BT_1759 (Levanase (2,6-beta-D-fructofuranosidase)), Bacteroides thetaiotaomicron [Q8A6W7]

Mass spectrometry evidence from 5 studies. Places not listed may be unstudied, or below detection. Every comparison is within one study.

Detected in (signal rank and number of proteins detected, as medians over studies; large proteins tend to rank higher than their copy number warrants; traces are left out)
- cultured cells	rank 260 of 1900 (4 studies, 170 to 880)
- cultured cells (Bacteroides thetaiotaomicron with Agathobacter rectalis)	rank 570 of 2000 (1 study)

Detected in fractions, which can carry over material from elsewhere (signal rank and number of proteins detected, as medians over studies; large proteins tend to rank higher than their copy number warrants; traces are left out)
- cultured cells, membranes	rank 770 of 3200 (1 study)

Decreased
- Bacteroides thetaiotaomicron VPI-5482 cultures in minimal medium | egg-white protein vs glucose as sole carbon source | 4.3-fold (n=3)
- Bacteroides thetaiotaomicron VPI-5482 cultures in minimal medium | mucin vs glucose as sole carbon source | 3.7-fold (n=3)
- Bacteroides thetaiotaomicron VPI-5482 cultures in minimal medium | yeast protein vs glucose as sole carbon source | 14-fold (n=3)
- Bacteroides thetaiotaomicron grown anaerobically in mGAM medium | co-culture with Agathobacter rectalis vs mono-culture | 3.2-fold (n=4)
- whole cells of Bacteroides thetaiotaomicron VPI-5482 | BT1221 (G6PDH) deletion vs wild type | 1.9-fold (n=6)